Metabolites identified in raw garlic (Allium sativum) ethanol extract

Raw garlic was extracted with ethanol and profiled by reverse-phase liquid chromatography coupled to positive-mode tandem mass spectrometry. Names come from library matching of fragmentation spectra, so only a few well-characterised compounds are covered. Garlic stores sulfur in gamma-glutamyl-S-allylcysteine peptides, which are converted to alliin and, when the tissue is crushed, to allicin.

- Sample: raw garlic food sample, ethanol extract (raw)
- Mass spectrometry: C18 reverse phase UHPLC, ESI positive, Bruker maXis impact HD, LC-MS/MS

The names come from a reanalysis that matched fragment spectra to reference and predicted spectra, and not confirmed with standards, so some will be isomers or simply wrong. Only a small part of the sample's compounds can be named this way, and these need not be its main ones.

- Arginine
- Glu-Tyr
- Glutamyl-S-allylcysteine
- Glycerophosphocholine
- Histidine
- Tryptophan

Glutamyl-S-allylcysteine is the garlic-specific entry and belongs to the pathway that leads to alliin. Arginine is a free amino acid that garlic bulbs are known to accumulate as a nitrogen store. Glu-Tyr fits the many gamma-glutamyl dipeptides found in Allium bulbs, although library matching cannot tell the alpha form from the gamma form.